# Cenpo (Centromere protein O), Mus musculus

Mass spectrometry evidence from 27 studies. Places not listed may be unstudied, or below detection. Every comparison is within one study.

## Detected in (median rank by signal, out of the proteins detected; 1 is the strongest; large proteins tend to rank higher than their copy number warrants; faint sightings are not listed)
testis; no. 2100 of 9500 (2 studies, 1700 to 2600)
blood myeloid cells; no. 2100 of 6000 (1 study)
spinal cord macrophages; no. 3500 of 8400 (1 study)
round spermatids; no. 3300 of 6100 (2 studies, 2600 to 4100)
spermatogonia; no. 2900 of 4600 (1 study)
bone marrow inflammatory monocytes; no. 3600 of 6700 (1 study)
T cells; no. 4000 of 6800 (2 studies, 3800 to 4300)
CD8+ T cells; no. 4300 of 7400 (2 studies, 3600 to 4900)
embryonic stem cells; no. 4200 of 6800 (5 studies, 2800 to 5500)
MH22a cells; no. 4300 of 6300 (1 study)
N9 microglia; no. 4300 of 6300 (1 study)
thymus; no. 4900 of 8000 (1 study)
embryonic fibroblasts; no. 5600 of 9000 (1 study)
blood progenitor cells; no. 5500 of 8300 (1 study)

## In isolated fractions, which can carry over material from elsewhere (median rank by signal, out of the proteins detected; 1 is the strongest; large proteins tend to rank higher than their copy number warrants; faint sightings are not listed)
embryonic stem cells, chromatin; no. 810 of 6100 (2 studies, 580 to 1000)

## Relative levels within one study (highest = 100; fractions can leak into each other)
fractions of neural stem cells: nucleus 100, cytosol 77, whole 48

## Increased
CD8+ T cells from wild-type mice; CD3/CD28 stimulation for 48 h vs not stimulated, Foxk1 knockout: 2x (n=4)
sorted male germ cells from mouse testis; early pachytene vs zygotene spermatocytes: 1.5x (n=3)

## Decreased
primary B cells from mouse lymph nodes, activated in culture; rapamycin vs no rapamycin, both with anti-IgM + anti-CD40 + IL-4: quantified only in IgM+CD40+IL-4 (n=3)
sorted male germ cells from mouse testis; round spermatids vs late diplotene spermatocytes: 2.5x (n=3)

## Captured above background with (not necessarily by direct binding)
mitotic lysate pellet of metaphase-arrested mouse E14Tg2a embryonic stem cells; flow-sorted mitotic chromosomes vs mitotic lysate pellet: quantified only in Sorted chromosomes (n=3)

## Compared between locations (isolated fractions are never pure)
mouse neural stem cells; nucleus vs whole cell input: 2.1x higher (n=4)